## TIMM9 – Mitochondrial import inner membrane translocase subunit in Sus scrofa

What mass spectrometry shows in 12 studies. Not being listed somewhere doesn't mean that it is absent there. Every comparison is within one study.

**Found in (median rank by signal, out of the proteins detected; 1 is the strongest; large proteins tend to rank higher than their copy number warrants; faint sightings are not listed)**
- left atrium; #870 of 5200 (1 study)
- lung; #370 of 920 (1 study)
- right atrium; #900 of 5200 (1 study)
- left ventricle; #960 of 5000 (1 study)
- right ventricle; #980 of 5000 (1 study)
- heart left ventricle; #700 of 2400 (2 studies, 520 to 880)
- cerebral cortex; #1200 of 4600 (1 study)
- granulosa cells; #1400 of 4300 (1 study)
- pancreas; #1700 of 6500 (2 studies, 850 to 2600)
- pancreatic ductal organoids; #2200 of 8300 (1 study)
- caudate nucleus; #1900 of 5100 (1 study)
- skeletal muscle; #1500 of 3000 (1 study)
- anterior pituitary cells; #2600 of 6400 (1 study)
- endometrium; #3400 of 5100 (1 study)